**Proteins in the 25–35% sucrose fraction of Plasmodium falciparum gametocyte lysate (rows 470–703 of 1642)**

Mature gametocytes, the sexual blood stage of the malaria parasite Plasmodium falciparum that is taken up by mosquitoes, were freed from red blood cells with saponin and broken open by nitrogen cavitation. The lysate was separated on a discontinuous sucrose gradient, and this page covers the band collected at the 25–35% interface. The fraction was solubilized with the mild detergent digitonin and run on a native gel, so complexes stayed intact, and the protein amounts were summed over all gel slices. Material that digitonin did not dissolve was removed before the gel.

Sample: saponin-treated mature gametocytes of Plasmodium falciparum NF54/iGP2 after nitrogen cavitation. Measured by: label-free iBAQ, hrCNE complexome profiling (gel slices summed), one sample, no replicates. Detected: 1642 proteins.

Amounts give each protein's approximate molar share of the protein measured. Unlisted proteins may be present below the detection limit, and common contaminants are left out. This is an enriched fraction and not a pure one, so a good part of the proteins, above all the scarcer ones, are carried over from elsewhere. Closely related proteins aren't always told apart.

rank	gene name	name	share (ppm)
470	PF3D7_0816600	Chaperone protein ClpB1	130
471	PF3D7_1366600	Signal recognition particle receptor subunit alpha, putative	130
472	PF3D7_1455400	Hemolysin III	130
473	RhopH2	High molecular weight rhoptry protein 2	130
474	PF3D7_1219000	Formin 2	130
475	PF3D7_0909600	Uncharacterized protein	130
476	PF3D7_1431700	60S ribosomal protein L14, putative	130
477	PF3D7_0721600	40S ribosomal protein S5, putative	130
478	PF3D7_0722400	Obg-like ATPase 1	130
479	PF3D7_0507100	60S ribosomal protein L4	130
480	PF3D7_1303000	ATP synthase-associated protein, putative	130
481	PF3D7_0913200	Elongation factor 1-beta	130
482	PF3D7_0310800	Uncharacterized protein	130
483	PF3D7_1304500	Small heat shock protein, putative	130
484	UCHL3	Ubiquitin carboxyl-terminal hydrolase UCHL3	130
485	PF3D7_1339400	Cytochrome c oxidase subunit ApiCOX14, putative	130
486	PF3D7_0903900	60S ribosomal protein L32	130
487	PF3D7_0109300	Elongation of fatty acids protein	120
488	PF3D7_1238100	Calcyclin-binding protein	120
489	PF3D7_0802200	1-cys peroxiredoxin	120
490	PF3D7_1456300	Uncharacterized protein	120
491	PF3D7_0925900	Parasitophorous vacuolar protein 5, putative	120
492	PF3D7_0935000	U2 small nuclear ribonucleoprotein B, putative	120
493	PF3D7_0320500	Nicotinamidase, putative	120
494	PF3D7_0314000	HSP20-like chaperone, putative	120
495	PF3D7_0831400	Plasmodium RESA N-terminal domain-containing protein	120
496	PF3D7_1459800	Bax inhibitor 1, putative	120
497	PF3D7_1007200	Rho GTPase-activating protein, putative	120
498	PF3D7_1426200	Protein arginine N-methyltransferase 1	120
499	PF3D7_1447000	40S ribosomal protein S5	120
500	PF3D7_1357800	T-complex protein 1 subunit delta	120
501	PF3D7_1414400	Serine/threonine-protein phosphatase	120
502	PF3D7_0306500	Cytochrome c oxidase subunit ApiCOX35, putative	120
503	PF3D7_0807900	Tyrosine--tRNA ligase	120
504	PF3D7_1425200	Enoyl-CoA hydratase, putative	120
505	SERA5	Serine-repeat antigen protein 5	120
506	pfsec23	Protein transport protein SEC23	120
507	ADA	Adenosine deaminase	120
508	PF3D7_0519400	40S ribosomal protein S24	120
509	PF3D7_0618300	60S ribosomal protein L27a, putative	120
510	PF3D7_1032500	Derlin	110
511	PF3D7_1444300	1-acyl-sn-glycerol-3-phosphate acyltransferase, putative	110
512	Sir2A	NAD-dependent protein deacylase Sir2A	110
513	PF3D7_0610500	Aminoacyl-tRNA hydrolase	110
514	PF3D7_0617000	Mitochondrial import receptor subunit TOM40, putative	110
515	PF3D7_1014700	Prohibitin	110
516	PF3D7_1205700	Targeted glyoxalase II	110
517	PF3D7_1320000	Golgi protein 1	110
518	PF3D7_1132900	Glycine cleavage system H protein	110
519	PF3D7_0424600	PRESAN domain-containing protein	110
520	PF3D7_0931800	Proteasome subunit beta type-6, putative	110
521	FP3	Falcipain-3	110
522	PF3D7_1437500	YrhK domain-containing protein	110
523	PF3D7_1317800	40S ribosomal protein S19	110
524	PF3D7_0707300	Rhoptry-associated membrane antigen	110
525	PF3D7_0927800	Cytochrome c oxidase subunit 5B, putative	110
526	PF3D7_0709700	Prodrug activation and resistance esterase	110
527	PF3D7_1431600	Succinate--CoA ligase	110
528	PF3D7_0717000	Uncharacterized protein	110
529	PF3D7_0208800	ER membrane protein complex subunit 10	110
530	INO1	Inositol-3-phosphate synthase 1	110
531	PF3D7_1311100	Meiosis-specific nuclear structural protein 1	110
532	PF3D7_1410000	ER membrane protein complex subunit 2	110
533	PF3D7_0528700	Peptidyl-prolyl cis-trans isomerase	110
534	PF3D7_1362300	Calcium load-activated calcium channel	110
535	PF3D7_0708700	Cg8 protein	110
536	PF3D7_1127500	Protein disulfide-isomerase, putative	110
537	PF3D7_0415900	Ribosomal protein L15	110
538	PF3D7_0306700	ER membrane protein complex subunit 5, putative	100
539	PF3D7_1025800	Uncharacterized protein	100
540	PF3D7_1367500	NADH-cytochrome b5 reductase, putative	100
541	PF3D7_0607400	G-protein associated signal transduction protein, putative	100
542	PDEdelta	cGMP-specific 3',5'-cyclic phosphodiesterase delta	100
543	PF3D7_0422700	Eukaryotic initiation factor 4A-III, putative	100
544	PF3D7_1003100	Uncharacterized protein	100
545	PF3D7_1021400	Transmembrane 9 superfamily member	100
546	PF3D7_0721100	Uncharacterized protein	100
547	NifU	NifU-like scaffold protein	100
548	PF3D7_1406700	Vacuolar protein sorting-associated protein 29	100
549	PF3D7_1334800	MSP7-like protein	100
550	PF3D7_0310400	TVN-junction protein 1	100
551	PF3D7_0618500	L-lactate dehydrogenase	100
552	PF3D7_1340800	Mitochondrial pyruvate carrier	100
553	PF3D7_1353700	Reactive oxygen species modulator 1, putative	99
554	PF3D7_0202200	EMP1-trafficking protein	99
555	PF3D7_0108000	Proteasome subunit beta	98
556	PF3D7_1142500	60S ribosomal protein L28	97
557	PF3D7_1310700	RNA-binding protein, putative	97
558	PF3D7_1010700	Dolichyl-phosphate-mannose--protein mannosyltransferase, putative	96
559	PF3D7_1134800	Coatomer subunit delta	96
560	PF3D7_1121800	Peptidase M16, putative	96
561	PF3D7_0509000	Alpha-soluble NSF attachment protein, putative	96
562	PF3D7_0422000	Steroid dehydrogenase, putative	96
563	PF3D7_0203400	Microtubule-associated protein Jupiter	95
564	RAB5b	Ras-related protein Rab-5B	95
565	PF3D7_1125600	Uncharacterized protein	95
566	PF3D7_1465000	Cytochrome c oxidase subunit ApiCOX25, putative	95
567	PF3D7_1022900	CDGSH iron-sulfur domain-containing protein, putative	94
568	PF3D7_0503800	60S ribosomal protein L31	93
569	PF3D7_0912900	26S proteasome regulatory subunit RPN8, putative	93
570	PF3D7_0614300	Major facilitator superfamily-related transporter, putative	93
571	PF3D7_1132300	Nucleic acid binding protein, putative	93
572	PF3D7_0920900	U4/U6 snRNA-associated-splicing factor, putative	93
573	PF3D7_0626600	Uncharacterized protein	91
574	PF3D7_1422500	ERAD-associated E3 ubiquitin-protein ligase HRD1	91
575	PF3D7_1033400	Haloacid dehalogenase-like hydrolase	91
576	PF3D7_0817500	Histidine triad nucleotide-binding protein 1	91
577	PF3D7_1010600	Eukaryotic translation initiation factor 2 subunit beta	91
578	PF3D7_1332900	Isoleucine--tRNA ligase	91
579	PF3D7_1113100	Protein tyrosine phosphatase	90
580	PF3D7_1404900	Uncharacterized protein	90
581	PF3D7_1430900	Cytochrome c oxidase subunit 2, putative	90
582	PF3D7_0828000	Rhomboid-like protease	89
583	PF3D7_1203400	Major facilitator superfamily domain-containing protein, putative	89
584	PF3D7_0723600	Proteasome assembly chaperone 4, putative	89
585	PF3D7_1030900	Ookinete surface protein P28	88
586	PF3D7_1323100	60S ribosomal protein L6, putative	88
587	PF3D7_1015200.3	Cysteine--tRNA ligase	88
588	PF3D7_1461400	MORN repeat protein, putative	88
589	PF3D7_1452500	Syntaxin-6, putative	87
590	PF3D7_1351400	60S ribosomal protein L17, putative	87
591	PF3D7_0106400	Pre-rRNA-processing protein TSR2, putative	87
592	PF3D7_1462300	GTP-binding protein, putative	86
593	PF3D7_1342100	Aconitate hydratase	86
594	PF3D7_0210300	Monocarboxylate transporter, putative	86
595	PF3D7_1435400	ER membrane protein complex subunit 4	86
596	PF3D7_1405700	RING zinc finger protein, putative	86
597	PF3D7_1105300	Uncharacterized protein	85
598	PF3D7_1470400	Mitochondrial pyruvate carrier	85
599	GR	Glutathione reductase	85
600	PNP	Purine nucleoside phosphorylase	84
601	PF3D7_0520300	U6 snRNA-associated Sm-like protein LSm2	84
602	PF3D7_0319000	P-type ATPase, putative	84
603	PF3D7_0716800	Eukaryotic translation initiation factor 3 subunit I	84
604	RPS2	Small ribosomal subunit protein uS2	84
605	PF3D7_1144000	40S ribosomal protein S21	84
606	PF3D7_1425900	DUF383 domain-containing protein	84
607	PF3D7_0518300	Proteasome subunit beta	83
608	PF3D7_0819500	DUF155 domain-containing protein	83
609	PF3D7_0820200	CDP-diacylglycerol--glycerol-3-phosphate 3-phosphatidyltransferase	83
610	PF3D7_1217900	PPPDE peptidase domain-containing protein, putative	82
611	PF3D7_0715000	4-nitrophenylphosphatase	82
612	PF3D7_0523300	Cytochrome c oxidase subunit ApiCOX18, putative	82
613	PF3D7_1441400	FACT complex subunit SSRP1	82
614	PF3D7_1402300	26S proteasome regulatory subunit RPN6	82
615	PF3D7_1360200	ER membrane protein complex subunit 3	81
616	PF3D7_1118200	Heat shock protein 90, putative	81
617	PF3D7_1461300	40S ribosomal protein S28e, putative	81
618	PF3D7_1436800	ATP-dependent Clp protease proteolytic subunit	81
619	PF3D7_0928000.1	Cytochrome c oxidase subunit 6B, putative	81
620	ZIPCO	Putative metal ion transporter ZIPCO	80
621	PF3D7_0935900	Ring-exported protein 1	80
622	PF3D7_1459400	Uncharacterized protein	80
623	PF3D7_1017300.1	Golgi re-assembly stacking protein 1	80
624	PF3D7_1129200	26S proteasome regulatory subunit RPN7, putative	79
625	PF3D7_0710600	60S ribosomal protein L34	79
626	PF3D7_1130100	60S ribosomal protein L38	79
627	PF3D7_1032900	RNA polymerase II-associated protein 1, putative	79
628	PF3D7_1435500	Clathrin light chain	79
629	PF3D7_1433600	Signal peptidase complex subunit 1	78
630	PF3D7_1342000	40S ribosomal protein S6	78
631	PF3D7_1248900	26S protease regulatory subunit 8, putative	78
632	PF3D7_1235200	H(+)-exporting diphosphatase	78
633	PF3D7_1353100	Uncharacterized protein	78
634	PF3D7_1406300	Glycerophosphodiester phosphodiesterase	78
635	HOP	Hsp70-Hsp90 organising protein	78
636	PF3D7_1130400	26S protease regulatory subunit 6A, putative	77
637	PF3D7_1341200	60S ribosomal protein L18a	77
638	PF3D7_1447900	Multidrug resistance protein 2	77
639	PF3D7_0505800	Small ubiquitin-related modifier	77
640	PF3D7_1102500	PRESAN domain-containing protein	77
641	PF3D7_0402400	Uncharacterized protein	77
642	PF3D7_1252100	Rhoptry neck protein 3	77
643	PF3D7_0609800	Palmitoyltransferase	77
644	PF3D7_0517400	FACT complex subunit	76
645	PF3D7_1338100	26S proteasome regulatory subunit RPN3, putative	76
646	PF3D7_0306200	Activator of Hsp90 ATPase	76
647	PF3D7_1405600	Ribonucleoside-diphosphate reductase small chain, putative	76
648	PF3D7_0826700	Receptor for activated c kinase	76
649	PF3D7_0207000	Merozoite surface protein 4	75
650	PF3D7_1037100	Pyruvate kinase	75
651	PF3D7_1206200	Eukaryotic translation initiation factor 3 subunit C	75
652	Adss	Adenylosuccinate synthetase	74
653	PF3D7_1118300	Insulinase, putative	74
654	PF3D7_1448900	Uncharacterized protein	74
655	PF3D7_1230400	ATP-dependent protease subunit ClpQ	74
656	PF3D7_1331800	60S ribosomal protein L23, putative	74
657	PF3D7_0629100	Nicotinate phosphoribosyltransferase	73
658	ACT2	Actin-2	73
659	PF3D7_1460300	60S ribosomal protein L29	73
660	PF3D7_1425700	Uncharacterized protein	73
661	PF3D7_1124900	60S ribosomal protein L35, putative	73
662	PF3D7_1004000	60S ribosomal protein L13, putative	73
663	PF3D7_0719500	LEM3/CDC50 family protein, putative	72
664	PF3D7_0831700	Heat shock protein 70	72
665	PF3D7_0723200	DUF8019 domain-containing protein	72
666	PF3D7_0419600	Ran-specific GTPase-activating protein 1, putative	72
667	PF3D7_1116400	Guanine nucleotide-exchange factor SEC12	71
668	PF3D7_0414300	Rab5-interacting protein, putative	71
669	PF3D7_0821700	60S ribosomal protein L22, putative	71
670	PF3D7_0516900	60S ribosomal protein L2	70
671	PF3D7_1229400	Macrophage migration inhibitory factor	70
672	PCNA2	Proliferating cell nuclear antigen 2	70
673	PF3D7_0501000	Uncharacterized protein	70
674	PF3D7_1427600	Magnesium transporter	69
675	PF3D7_1136300	Tudor staphylococcal nuclease	69
676	PF3D7_1359400	CUGBP Elav-like family member 1	68
677	PF3D7_0213100	Protein SIS1	68
678	SEY1	Protein SEY1 homolog	68
679	PF3D7_1144700	Apicoplast import protein Tic20, putative	67
680	PF3D7_1424400	60S ribosomal protein L7a	67
681	PF3D7_0627500	Protein DJ-1	67
682	PF3D7_1455000	Protein phosphatase PPM3, putative	67
683	PF3D7_1337300	Exoribonuclease, putative	67
684	PF3D7_0608310	Sorting assembly machinery 50 kDa subunit, putative	67
685	PF3D7_0204900	2-methoxy-6-polyprenyl-1,4-benzoquinol methylase, mitochondrial	67
686	PF3D7_0524700	Mitochondrial import receptor subunit TOM22, putative	67
687	PF3D7_0306900	40S ribosomal protein S23, putative	66
688	MSP9	Merozoite surface protein 9	66
689	PF3D7_1012400	Hypoxanthine phosphoribosyltransferase	66
690	PF3D7_0506000	Uncharacterized protein	65
691	PF3D7_1035400	Merozoite surface protein 3	65
692	ZIP1	Zinc transporter ZIP1	65
693	PF3D7_1344100	TLD domain-containing protein, putative	64
694	PF3D7_0936600	PRESAN domain-containing protein	64
695	PF3D7_1219100	Clathrin heavy chain	64
696	PF3D7_1358000	Patatin-like phospholipase, putative	63
697	PF3D7_0308000	DNA polymerase delta small subunit, putative	63
698	PF3D7_1034400	Succinate dehydrogenase [ubiquinone] flavoprotein subunit, mitochondrial	63
699	CAM	Calmodulin	62
700	PF3D7_1249100	THUMP domain-containing protein	62
701	PF3D7_1017100	Rhoptry neck protein 12	62
702	PF3D7_1457300	MA3 domain-containing protein, putative	62
703	PF3D7_1034100	Uncharacterized protein	62